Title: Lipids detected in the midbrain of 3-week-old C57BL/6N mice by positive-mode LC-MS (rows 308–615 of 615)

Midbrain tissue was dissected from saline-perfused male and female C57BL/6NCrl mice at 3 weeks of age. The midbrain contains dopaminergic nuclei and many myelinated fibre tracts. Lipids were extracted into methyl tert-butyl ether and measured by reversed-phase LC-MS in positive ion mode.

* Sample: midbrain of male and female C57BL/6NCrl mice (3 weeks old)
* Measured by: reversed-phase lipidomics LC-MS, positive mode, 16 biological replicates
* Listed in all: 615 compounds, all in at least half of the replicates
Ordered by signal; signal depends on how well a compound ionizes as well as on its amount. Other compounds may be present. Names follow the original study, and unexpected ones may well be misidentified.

PC O-40:9 or PC P-40:8; PE P-18:1_24:1 or PE O-18:2_24:1; PE 42:9; DG 16:0_18:0; PC 33:1; PE 16:1_22:6; PS 42:1; LPE O-18:1 or LPE P-18:0; TG 14:0_16:0_18:1; Cer 18:2;O2/20:0; PC 40:5; SM 40:4;O3; SHexCer d36:2; PE 21:1; PC 40:4; PI-Cer d35:0;O; TG 16:0_16:0_20:4; PC 35:7.
Cer 18:2;O2/24:1; LPC 24:0; TG 18:0_20:4_20:4; DG 16:0_18:2; PS 42:5; SM 43:1;O2; PE 36:0; DG 18:1_22:1; PC O-40:5 or PC P-40:4; DG 18:0_22:4; DG 18:1_24:1; TG 18:1_18:1_22:6; PC O-42:4 or PC P-42:3; LPE 18:1; DG 18:1_18:2; PS 42:4; PI-Cer d40:0;O; PI 38:3.
LPE 16:0; SHexCer 18:0;O2/24:0; PC 41:7; LPC 20:1; PC 15:0_18:2; SHexCer 18:1;O2/20:0;O; HexCer 17:1;O3/24:0;O; PI 40:4; PE P-18:0_22:0 or PE O-18:1_22:0; SHexCer 18:1;O2/23:0; TG 18:1_18:1_18:2; DG 34:2; HexCer 18:0;O2/24:2; TG 16:0_18:0_20:0; TG 16:0_18:1_22:5; SM 44:2;O2; PC 44:8; SM 42:4;O2.
Cer 18:1;O2/21:0; PE 37:1; TG 18:0_18:0_22:6; Cer 18:1;O2/22:0; TG 16:0_18:2_22:6; PC O-38:0; PC 31:1; PC 41:3; SM 34:1;O3; PC 37:6; PC 43:1; TG 18:1_20:4_22:6; LPE 17:0; LPE O-18:2; PC 22:0_20:3; PS 42:6; Cer 37:1;O2; PC O-35:7 or PC P-35:6.
PC 52:4; PC 54:5; PC 44:9; PC 35:4; HexCer d44:2; TG 18:0_18:1_20:1; SHexCer 18:1;O2/16:0; PC 43:5; TG 16:0_18:1_22:0; SM 18:2;O2/16:0; PE P-39:1 or PE O-39:2; TG 18:1_18:2_22:6; DG 20:1_20:4; PC 16:0_9:0;CHO; PC 46:4; PC 44:6; PC 52:6; PC 42:0.
CAR 20:1; PC 29:0; LPC 20:0; PC O-55:6 or PC P-55:5; PC 15:0_20:4; DG 20:0_20:4; PE O-32:0; HexCer d46:4; DG 16:0_20:3; TG 16:0_18:2_20:5; TG 16:0_22:4_22:6; SM 18:0;O2/23:0; SM 32:1;O2; DG 16:0_22:4; PE 41:7; TG 18:1_18:1_22:0; TG 18:1_22:6_22:6; LPE O-16:1 or LPE P-16:0.
PE O-38:5 or PE P-38:4; LPC 22:0; HexCer 18:2;O2/20:0; TG 14:0_16:0_18:2; PC 43:2; CE 20:4; PC 37:5; PC 43:4; PS 24:0_18:1; PS 36:3; PC 37:3; TG 46:1; TG 16:0_18:1_22:4; PC 44:3; TG 58:1; TG 18:1_18:1_24:0; Cer 18:0;O2/18:0; DG 18:1_22:4.
PC 52:5; PS 44:9; TG 16:0_18:2_18:2; TG 18:1_18:2_18:2; PC 46:7; PS 34:2; PC 39:7; PC 56:6; PC 41:5; SHexCer 18:1;O2/26:1; TG 14:0_16:0_22:6; PC 54:7; TG 47:0; LPC 18:2; PC 58:12; PC 56:10; Cer 18:0;O2/24:1; TG 56:0.
CAR 20:0; TG 49:1; TG 44:0; PE 38:7; DG 32:1; PE 36:5; PC 58:6; CAR 22:6; TG 18:0_18:1_20:3; PC 17:1_18:2; PE 23:1; TG 16:0_18:1_22:3; CL 34:1_36:2; PC 46:2; PI-Cer d38:4;O; PI 30:0; PC 32:3; PE O-41:1 or PE P-41:0.
LPC 16:1; DG 17:0_18:1; HexCer 18:1;O2/19:0; CAR 12:0; DG 18:1_26:1; PC 58:10; TG 16:0_18:2_20:4; Hex2Cer 18:1;O2/18:0; TG 18:1_18:2_24:0; Cer 18:0;O2/23:0; CAR 22:4; TG 18:0_18:1_22:4; PC P-40:7 or PC O-40:8; LPC 24:1; PC 46:12; BMP 18:1_22:6; TG 36:0; PC 50:4.
CAR 18:2; PC 56:9; TG 15:0_16:0_18:2; TG 52:5; TG 46:2; SM 33:1;O2; LPC 17:0; PS 39:6; TG 18:1_18:2_22:0; PS 41:1; LPC 22:1; TG 16:0_22:5_22:6; TG 18:1_18:2_18:3; Sphinganine 20:0; SM 41:2;O2; TG 50:3; PC 56:7; PC O-38:6 or PC P-38:5.
TG 48:6; PC O-29:6 or PC P-29:5; PC 58:11; PC O-43:8 or PC P-43:7; LPC 20:2; TG 18:1_18:1_22:4; Cer 18:1;O2/26:0; PI 36:2; DG 17:0_20:4; TG 16:0_17:1_18:1; TG 40:0; Cer 18:0;O2/24:0; TG 16:0_17:0_18:0; LPC 26:0; TG 42:0; Cer 18:2;O2/24:0; TG 56:7; CAR 14:1.
LPC O-16:1; TG 44:1; PC 60:12; CAR 17:0; LPC 26:1; PC P-36:5 or PC O-36:6; PC 43:6; LPC 22:4; PC 45:5; TG 14:0_15:0_16:0; LPE 20:0; PC 41:0; LPC 14:0; TG 16:0_17:0_18:1; DG 18:2_20:4; LPC 19:0; PC O-40:11 or PC P-40:10; HexCer 18:0;O2/26:1.
TG 53:1; LPC P-16:0 or LPC O-16:1; BMP 20:4_20:4; TG 50:4; PC 44:0; LPE 20:3; TG 48:3; PC 46:1; Cer 18:1;O2/24:3; LPC O-18:1; SM 30:1;O2; PC O-31:6 or PC P-31:5; PC 60:7; PI 36:5; CAR 15:2; TG 51:3; CL 32:0_36:2; LPE 22:1.
SHexCer 18:1;O2/18:0;O; TG 17:0_18:1_18:1; LPE 21:0; TG 38:0; LPC 23:0; PC O-30:6 or PC P-30:5; LPC 20:3/0:0; PC O-44:5 or PC P-44:4; PC 35:3; PC 40:8; LPC O-18:0; LPC 15:0; LPC O-22:1 or LPC P-22:0; LPE 26:6; TG 56:5; TG 54:4; LPE 20:2; TG 56:3.
DG 18:2_18:2; Cer 20:1;O2/24:1; TG 17:1_18:1_18:2; PC 45:7; TG 15:0_16:1_18:2; TG 56:4; TG 44:2; LPE 24:4; PC O-30:7 or PC P-30:6; PC O-29:7 or PC P-29:6; LPE 18:2; Cer 18:2;O2/21:0; DG 23:0_18:1; LPE O-27:6 or LPE P-27:5; PC 39:0; CAR 8:1; PC O-32:6 or PC P-32:5; PC 48:1.
TG 17:0_18:1_18:2; CE 18:4; TG 42:1; LPC 17:1; CAR 10:0; Sphinganine 24:0; TG 46:3; TG 58:4; SM 36:3;O2; LPC 22:5; LPE 24:5; TG 18:2_20:4_20:4; PC O-36:9 or PC P-36:8; TG 10:0_18:1_18:2; TG 18:2_20:4_20:5; CAR 10:1; Sphinganine 25:0; LPC O-24:0.
TG 56:8; TG 56:9.